Caenorhabditis elegans WBGene00003777

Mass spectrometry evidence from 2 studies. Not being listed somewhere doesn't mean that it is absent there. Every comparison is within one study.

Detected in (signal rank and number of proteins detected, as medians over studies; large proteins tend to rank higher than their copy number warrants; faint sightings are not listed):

  gravid adult: #1100 of 3400 (1 study)

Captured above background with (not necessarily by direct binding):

  LIN-40::MYC pull-down vs untagged N2 control — anti-MYC immunoprecipitates from embryo extracts of Caenorhabditis elegans — 33-fold (n=4)
  UNC-45-miniTurbo proximity labelling vs UNC-45-FLAG negative control — streptavidin pull-downs from young adult Caenorhabditis elegans with transgenes expressed in body wall muscle — 2.4-fold (n=5)